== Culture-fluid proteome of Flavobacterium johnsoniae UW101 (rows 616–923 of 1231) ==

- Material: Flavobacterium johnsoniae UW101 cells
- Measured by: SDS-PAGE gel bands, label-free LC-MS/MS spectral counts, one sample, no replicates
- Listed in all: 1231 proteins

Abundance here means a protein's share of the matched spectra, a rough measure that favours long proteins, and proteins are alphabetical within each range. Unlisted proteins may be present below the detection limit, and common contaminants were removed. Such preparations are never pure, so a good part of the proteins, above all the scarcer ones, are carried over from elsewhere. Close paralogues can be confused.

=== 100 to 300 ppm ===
- accA – Acetyl-coenzyme A carboxylase carboxyl transferase subunit alpha
- anmK – Anhydro-N-acetylmuramic acid kinase
- carA – Carbamoyl phosphate synthase small chain
- cmk – Cytidylate kinase
- corA – Magnesium transport protein CorA
- cutC – PF03932 family protein CutC
- dapB – 4-hydroxy-tetrahydrodipicolinate reductase
- darB – 3-oxoacyl-[acyl-carrier-protein] synthase III protein DarB
- def – Peptide deformylase
- dut – Deoxyuridine 5'-triphosphate nucleotidohydrolase
- fda – Fructose-bisphosphate aldolase class 1
- Fjoh_0010 – Short-chain dehydrogenase/reductase SDR
- Fjoh_0050 – Hypothetical lipoprotein
- Fjoh_0083 – Periplasmic binding protein
- Fjoh_0096 – DUF4252 domain-containing protein
- Fjoh_0108 – Nucleoside-diphosphate-sugar pyrophosphorylase/translation initiation factor 2B gamma/epsilon subunits-like protein
- Fjoh_0125 – Outer membrane protein beta-barrel domain-containing protein
- Fjoh_0127 – Outer membrane protein beta-barrel domain-containing protein
- Fjoh_0150 – TonB-dependent receptor, plug
- Fjoh_0189 – DUF3347 domain-containing protein
- Fjoh_0233 – GTP cyclohydrolase 1 type 2 homolog
- Fjoh_0264 – Hypothetical lipoprotein
- Fjoh_0270 – peptide-methionine (R)-S-oxide reductase
- Fjoh_0275 – DUF306 domain-containing protein
- Fjoh_0276 – Xaa-Pro aminopeptidase
- Fjoh_0319 – Glycosyl hydrolase family 32 N-terminal domain-containing protein
- Fjoh_0358 – UDP-glucose 6-dehydrogenase
- Fjoh_0365 – Uncharacterized protein containing a pentein-type domain-like protein
- Fjoh_0414 – Cytoplasmic peptidoglycan synthetase domain protein
- Fjoh_0454 – Peptidase family M28
- Fjoh_0461 – Dihydrofolate synthase/folylpolyglutamate synthase
- Fjoh_0500 – Beta-lactamase peptidase family S12
- Fjoh_0532 – Co-chaperone DjlA N-terminal domain-containing protein
- Fjoh_0535 – Aspartokinase
- Fjoh_0546 – Hypothetical lipoprotein
- Fjoh_0548 – Acyl-protein synthetase LuxE domain-containing protein
- Fjoh_0592 – Peptidase family S33
- Fjoh_0621 – Fibronectin, type III domain protein
- Fjoh_0640 – Putative beta-lactamase-inhibitor-like PepSY-like domain-containing protein
- Fjoh_0642 – DUF2874 domain containing protein
- Fjoh_0643 – DUF2874 domain containing protein
- Fjoh_0644 – Biotin carboxylase
- Fjoh_0645 – Biotin carboxyl carrier protein of acetyl-CoA carboxylase
- Fjoh_0663 – Hypothetical lipoprotein
- Fjoh_0675 – Succinate dehydrogenase/fumarate reductase iron-sulfur subunit
- Fjoh_0678 – Hydroxymethylglutaryl-CoA synthase
- Fjoh_0707 – Periplasmic ligand-binding sensor protein
- Fjoh_0710 – Cystathionine gamma-lyase
- Fjoh_0715 – ATPase associated with various cellular activities, AAA_3
- Fjoh_0727 – Patatin
- Fjoh_0731 – Tryptophan 2 3-dioxygenase (Vermilion)-like protein
- Fjoh_0739 – DinB-like domain-containing protein
- Fjoh_0750 – NADAR domain-containing protein
- Fjoh_0780 – PKD domain-containing protein
- Fjoh_0824 – starch synthase
- Fjoh_0827 – Esterase
- Fjoh_0839 – D-isomer specific 2-hydroxyacid dehydrogenase, NAD-binding
- Fjoh_0855 – Phenazine biosynthesis protein PhzF family
- Fjoh_0863 – Chloramphenicol acetyltransferase
- Fjoh_0866 – Ferritin
- Fjoh_0897 – Ankyrin
- Fjoh_0927 – Thioredoxin-like fold domain-containing protein
- Fjoh_0936 – Enoyl-CoA hydratase/isomerase
- Fjoh_0944 – Hydroxymethylbilane synthase
- Fjoh_0972 – Carboxyl-terminal processing peptidase-3
- Fjoh_0978 – Type IX secretion system membrane protein PorP/SprF
- Fjoh_0998 – Uncharacterized protein
- Fjoh_1011 – Uncharacterized protein
- Fjoh_1039 – UDP-N-acetylglucosamine 2-epimerase
- Fjoh_1085 – Possible lipoprotein carrier protein LolA
- Fjoh_1106 – 3-oxoacyl-[acyl-carrier-protein] synthase 1
- Fjoh_1113 – Galactose-1-phosphate uridylyltransferase
- Fjoh_1122 – Aldose 1-epimerase
- Fjoh_1159 – Zinc metalloprotease
- Fjoh_1169 – Hypothetical lipoprotein
- Fjoh_1180 – FeS assembly protein SufD
- Fjoh_1182 – FeS assembly ATPase SufC
- Fjoh_1184 – FeS assembly protein SufB
- Fjoh_1187 – Beta-lactamase domain protein
- Fjoh_1218 – Peptidase U61, LD-carboxypeptidase A
- Fjoh_1224 – Cyclic-AMP phosphodiesterase
- Fjoh_1263 – Polyprenyl synthetase
- Fjoh_1265 – Transcriptional regulator, TetR family
- Fjoh_1267 – Efflux transporter, RND family, MFP subunit
- Fjoh_1278 – Hydrolase, TatD family
- Fjoh_1312 – Oxidoreductase domain protein
- Fjoh_1318 – Alanine racemase
- Fjoh_1348 – Aminopeptidase N
- Fjoh_1364 – Saccharopine dehydrogenase (NADP(+), L-lysine-forming)
- Fjoh_1384 – Ribosomal large subunit pseudouridine synthase B
- Fjoh_1401 – Candidate maltose phosphorylase Glycoside hydrolase family 65
- Fjoh_1405 – SusC-like TonB-dependent receptor
- Fjoh_1406 – RagB/SusD domain protein
- Fjoh_1438 – TonB-dependent receptor, plug
- Fjoh_1443 – Uncharacterized protein
- Fjoh_1455 – Peptidoglycan glycosyltransferase
- Fjoh_1474 – Electron transfer flavoprotein subunit beta
- Fjoh_1544 – Peptidase subfamily M16B-like protein
- Fjoh_1548 – AsmA family protein
- Fjoh_1555 – Type IX secretion system protein PorV domain-containing protein
- Fjoh_1562 – Candidate beta-glycosidase Glycoside hydrolase family 30
- Fjoh_1565 – Endonuclease/exonuclease/phosphatase
- Fjoh_1588 – TonB-dependent receptor
- Fjoh_1615 – Transcriptional regulator, LacI family
- Fjoh_1637 – Quinol:cytochrome c oxidoreductase membrane protein
- Fjoh_1638 – Hypothetical lipoprotein
- Fjoh_1639 – Quinol:cytochrome C oxidoreductase
- Fjoh_1660 – Cytochrome c oxidase, subunit III
- Fjoh_1694 – CBS domain containing protein
- Fjoh_1699 – Peptidase family S33-like protein
- Fjoh_1711 – 3-demethylubiquinone-9 3-methyltransferase
- Fjoh_1728 – UDP-glucose 4-epimerase
- Fjoh_1743 – Uncharacterized protein
- Fjoh_1759 – Type 9 secretion system plug protein N-terminal domain-containing protein
- Fjoh_1772 – Peptidase E
- Fjoh_1791 – Two component transcriptional regulator, LuxR family
- Fjoh_1824 – Gasdermin bGSDM
- Fjoh_1840 – Short-chain dehydrogenase/reductase SDR
- Fjoh_1852 – Arginase
- Fjoh_1891 – LemA family protein
- Fjoh_1915 – LTXXQ motif family protein
- Fjoh_1926 – Porin
- Fjoh_1935 – Sigma 54 modulation protein/ribosomal protein S30EA
- Fjoh_1949 – PpiC-type peptidyl-prolyl cis-trans isomerase
- Fjoh_1964 – Exodeoxyribonuclease III Xth
- Fjoh_2015 – GCN5-related N-acetyltransferase
- Fjoh_2039 – beta-N-acetylhexosaminidase
- Fjoh_2042 – Candidate beta-glycosidase Glycoside hydrolase family 3
- Fjoh_2044 – RagB/SusD domain protein
- Fjoh_2060 – Uncharacterized protein
- Fjoh_2070 – CHAP domain containing protein
- Fjoh_2079 – Beta-xylanase
- Fjoh_2105 – Beta-lactamase
- Fjoh_2129 – D-lactate dehydrogenase (Cytochrome)
- Fjoh_2139 – Cytochrome c biogenesis protein, transmembrane region
- Fjoh_2168 – L-Ala-D/L-amino acid epimerase
- Fjoh_2179 – Hypothetical lipoprotein
- Fjoh_2198 – Peptidase family S9-like protein
- Fjoh_2215 – Hypothetical lipoprotein
- Fjoh_2218 – Uncharacterized protein
- Fjoh_2229 – ATPase associated with various cellular activities, AAA_3
- Fjoh_2245 – Cell division ATP-binding protein FtsE
- Fjoh_2247 – Phenazine biosynthesis protein PhzF family
- Fjoh_2345 – Glutamine synthetase, catalytic region
- Fjoh_2358 – Glycoside hydrolase family 92
- Fjoh_2372 – Endoribonuclease L-PSP
- Fjoh_2400 – Cytosol non-specific dipeptidase
- Fjoh_2401 – CarboxypepD_reg-like domain-containing protein
- Fjoh_2416 – Electron transport protein SCO1/SenC
- Fjoh_2447 – Phospholipase/Carboxylesterase
- Fjoh_2449 – Amidohydrolase
- Fjoh_2473 – DNA topoisomerase (ATP-hydrolyzing)
- Fjoh_2499 – Hypothetical lipoprotein
- Fjoh_2503 – Aldo/keto reductase
- Fjoh_2539 – 4Fe-4S ferredoxin, iron-sulfur binding domain protein
- Fjoh_2542 – Coproporphyrinogen-III oxidase
- Fjoh_2554 – Threonine aldolase
- Fjoh_2582 – Probable alpha-L-glutamate ligase
- Fjoh_2591 – Aminotransferase
- Fjoh_2592 – OstA family protein
- Fjoh_2595 – Superoxide dismutase
- Fjoh_2614 – Uncharacterized protein
- Fjoh_2615 – PhnA protein-like protein
- Fjoh_2624 – ThuA-like domain-containing protein
- Fjoh_2626 – Peptidase family S33-like protein
- Fjoh_2666 – Secretion system C-terminal sorting domain-containing protein
- Fjoh_2684 – Phage Tail Collar domain protein
- Fjoh_2718 – DSBA oxidoreductase
- Fjoh_2736 – Peptidase M42 family protein
- Fjoh_2750 – Adhesin domain-containing protein
- Fjoh_2774 – DUF1684 domain-containing protein
- Fjoh_2786 – UPF0173 metal-dependent hydrolase Fjoh_2786
- Fjoh_2788 – Mandelate racemase/muconate lactonizing enzyme, C-terminal domain protein
- Fjoh_2805 – Transcriptional regulator, AsnC family
- Fjoh_2811 – Orn/DAP/Arg decarboxylase 2
- Fjoh_2834 – ABC-type nitrate/sulfonate/bicarbonate transport systems periplasmic components-like protein
- Fjoh_2840 – Dehydrogenase, E1 component
- Fjoh_2883 – Uncharacterized protein
- Fjoh_2934 – SMI1/KNR4 family protein
- Fjoh_3057 – Multi-ubiquitin domain-containing protein
- Fjoh_3105 – Alpha/beta hydrolase fold protein
- Fjoh_3196 – Luciferase family protein
- Fjoh_3227 – Transporter, hydrophobe/amphiphile efflux-1 (HAE1) family
- Fjoh_3300 – Spermine/spermidine N-acetyltransferase
- Fjoh_3339 – Hypothetical lipoprotein
- Fjoh_3411 – fumarylacetoacetase
- Fjoh_3412 – Endonuclease/exonuclease/phosphatase domain-containing protein
- Fjoh_3428 – Peptidase family M20
- Fjoh_3447 – Oxidoreductase domain protein
- Fjoh_3449 – Pyridoxal phosphate homeostasis protein
- Fjoh_3476 – OmpA/MotB domain protein
- Fjoh_3485 – beta-lactamase
- Fjoh_3491 – OsmC family protein
- Fjoh_3493 – adenosine deaminase
- Fjoh_3515 – Peptidoglycan peptidase
- Fjoh_3518 – Carboxypeptidase Q
- Fjoh_3635 – Lipoprotein
- Fjoh_3698 – Hypothetical lipoprotein
- Fjoh_3708 – ATPase-like protein
- Fjoh_3813 – SMP-30/Gluconolaconase/LRE domain protein
- Fjoh_3865 – IPT/TIG domain-containing protein
- Fjoh_3938 – NAD(P)-binding domain-containing protein
- Fjoh_3984 – Lipoprotein
- Fjoh_4027 – AB hydrolase-1 domain-containing protein
- Fjoh_4051 – PKD domain containing protein
- Fjoh_4137 – Carboxymethylenebutenolidase
- Fjoh_4149 – DUF1963 domain-containing protein
- Fjoh_4179 – Alpha/beta hydrolase fold protein
- Fjoh_4187 – DUF4861 domain-containing protein
- Fjoh_4200 – Xanthine dehydrogenase, molybdenum binding subunit apoprotein
- Fjoh_4242 – Peptidase S8/S53 domain-containing protein
- Fjoh_4250 – Candidate d-4,5-unsaturated beta-glycuronidase Glycoside hydrolase family 105
- Fjoh_4266 – Esterase/lipase-like protein
- Fjoh_4280 – Short-chain dehydrogenase/reductase SDR
- Fjoh_4281 – Uncharacterized protein
- Fjoh_4285 – Acriflavin resistance protein
- Fjoh_4313 – Beta-ketoacyl-ACP synthase II
- Fjoh_4320 – Transcriptional regulator, MarR family
- Fjoh_4327 – Hypothetical lipoprotein
- Fjoh_4336 – Mg-chelatase subunit ChlI-like protein
- Fjoh_4463 – Efflux transporter, RND family, MFP subunit
- Fjoh_4466 – Thioredoxin family protein
- Fjoh_4486 – DUF1579 domain-containing protein
- Fjoh_4556 – Beta-N-acetylglucosaminidase-like protein Glycoside hydrolase family 20
- Fjoh_4569 – Glutamine cyclotransferase
- Fjoh_4572 – Arginase/agmatinase/formiminoglutamase
- Fjoh_4606 – Alpha/beta hydrolase fold protein
- Fjoh_4614 – Knr4/Smi1-like domain-containing protein
- Fjoh_4616 – Aldo/keto reductase
- Fjoh_4623 – DUF306 domain-containing protein
- Fjoh_4661 – Peptidase family M28
- Fjoh_4680 – Uncharacterized protein
- Fjoh_4697 – Beta-lactamase
- Fjoh_4700 – 6-phosphogluconolactonase
- Fjoh_4709 – L-serine dehydratase
- Fjoh_4710 – SH3, type 3 domain protein
- Fjoh_4717 – Candidate deacetylase Carbohydrate esterase family 14
- Fjoh_4727 – Uncharacterized protein
- Fjoh_4761 – Superoxide dismutase
- Fjoh_4778 – Glycosyl hydrolase, BNR repeat-containing protein
- Fjoh_4785 – TonB-dependent receptor
- Fjoh_4810 – Candidate esterase Carbohydrate esterase family 1
- Fjoh_4866 – Tetratricopeptide repeat protein
- Fjoh_4884 – GCN5-related N-acetyltransferase
- Fjoh_4903 – Secretion protein HlyD family protein
- Fjoh_4915 – DUF2141 domain-containing protein
- Fjoh_4927 – GAF domain-containing protein
- Fjoh_4941 – Membrane protein involved in aromatic hydrocarbon degradation
- Fjoh_4943 – DUF4168 domain-containing protein
- Fjoh_4949 – Hypothetical lipoprotein
- Fjoh_4957 – Candidate beta-mannanase Glycoside hydrolase family 26
- Fjoh_4979 – Beta-lactamase
- Fjoh_4988 – Dihydrolipoamide acetyltransferase component of pyruvate dehydrogenase complex
- Fjoh_5015 – Adenylosuccinate lyase
- Fjoh_5035 – von Willebrand factor, type A
- Fjoh_5036 – Scramblase family protein
- Fjoh_5055 – Hypothetical lipoprotein
- fmt – Methionyl-tRNA formyltransferase
- frr – Ribosome-recycling factor
- glyQS – Glycine--tRNA ligase
- gmd – GDP-mannose 4,6-dehydratase
- greA – Transcription elongation factor GreA
- hisG – ATP phosphoribosyltransferase
- lipA – Lipoyl synthase
- menB – 1,4-dihydroxy-2-naphthoyl-CoA synthase
- mreB – Cell shape-determining protein MreB
- msrA – Peptide methionine sulfoxide reductase MsrA
- murA – UDP-N-acetylglucosamine 1-carboxyvinyltransferase
- murE – UDP-N-acetylmuramoyl-L-alanyl-D-glutamate--2,6-diaminopimelate ligase
- murF – UDP-N-acetylmuramoyl-tripeptide--D-alanyl-D-alanine ligase
- murG – UDP-N-acetylglucosamine--N-acetylmuramyl-(pentapeptide) pyrophosphoryl-undecaprenol N-acetylglucosamine transferase
- nuoE – NADH dehydrogenase subunit E
- nuoG – NADH dehydrogenase subunit G
- pncB – Nicotinate phosphoribosyltransferase
- ppa – Inorganic pyrophosphatase
- purE – N5-carboxyaminoimidazole ribonucleotide mutase
- purH – Bifunctional purine biosynthesis protein PurH
- pyrE – Orotate phosphoribosyltransferase
- pyrF – Orotidine 5'-phosphate decarboxylase
- pyrH – Uridylate kinase
- queA – S-adenosylmethionine:tRNA ribosyltransferase-isomerase
- queE – 7-carboxy-7-deazaguanine synthase
- recA – Protein RecA
- ribB – 3,4-dihydroxy-2-butanone 4-phosphate synthase
- rnr – Ribonuclease R
- rny – Ribonuclease Y
- rplI – Large ribosomal subunit protein bL9
- rplL – Large ribosomal subunit protein bL12
- rplP – Large ribosomal subunit protein uL16
- rplQ – Large ribosomal subunit protein bL17
- rplT – Large ribosomal subunit protein bL20
- rpmA – Large ribosomal subunit protein bL27
- rpmG – Large ribosomal subunit protein bL33
- rpsF – Small ribosomal subunit protein bS6
- rpsK – Small ribosomal subunit protein uS11
- rpsL – Small ribosomal subunit protein uS12
- rpsN – Small ribosomal subunit protein uS14
- rpsO – Small ribosomal subunit protein uS15
- rpsP – Small ribosomal subunit protein bS16
- rpsR – Small ribosomal subunit protein bS18
- rpsS – Small ribosomal subunit protein uS19
- sprC – SprC
- thyA – Thymidylate synthase
- tpx – Thiol peroxidase
- trpC – Indole-3-glycerol phosphate synthase
- uxuA – Mannonate dehydratase
- ychF – Ribosome-binding ATPase YchF
- zwf – Glucose-6-phosphate 1-dehydrogenase